**Lsm12a – LSM12 homolog A in Drosophila melanogaster**

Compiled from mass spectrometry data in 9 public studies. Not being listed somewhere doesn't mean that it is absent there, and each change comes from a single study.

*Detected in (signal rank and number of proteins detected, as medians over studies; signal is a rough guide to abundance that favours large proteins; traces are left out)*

- preblastoderm embryo extract	#1300 of 2500 (1 study)
- prepupa	#3100 of 6900 (1 study)
- larva	#2800 of 5100 (2 studies)
- whole body	#2900 of 4900 (2 studies, 2000 to 3800)
- testis	#3900 of 5700 (1 study)

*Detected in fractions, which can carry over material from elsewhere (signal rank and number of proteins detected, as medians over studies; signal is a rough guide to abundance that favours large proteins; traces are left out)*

- embryo, nucleus	#420 of 3600 (1 study)

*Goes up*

- Fl(2)d knockdown vs lacZ control knockdown — Drosophila S2R+ cells — 2.6x (n=4)

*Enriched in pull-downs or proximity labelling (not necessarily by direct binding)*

- meta-loop anchor L34_A42 DNA vs control DNA pull-down — DNA pull-downs of in vitro assembled chromatin from Drosophila melanogaster embryo extract incubated with adult head nuclear extract — 2.1x (n=3)